## SAOUHSC_00291, PfkB family carbohydrate kinase family, putative, Staphylococcus aureus

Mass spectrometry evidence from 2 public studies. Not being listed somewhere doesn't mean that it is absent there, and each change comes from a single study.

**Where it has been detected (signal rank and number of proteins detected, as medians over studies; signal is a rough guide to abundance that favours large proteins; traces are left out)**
* cultured cells — rank 840 of 1600 (1 study)

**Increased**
* 3.13 µM I16 vs DMSO, stationary phase [Staphylococcus aureus NCTC 8325 cultures in stationary growth phase]: 17x (n=3)

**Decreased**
* sorafenib-resistant isolate (2nd) vs wild type [Staphylococcus aureus NCTC 8325 cells grown in B medium]: 1.5x (n=4)
* sorafenib-resistant isolate (3rd) vs wild type [Staphylococcus aureus NCTC 8325 cells grown in B medium]: 1.8x (n=4)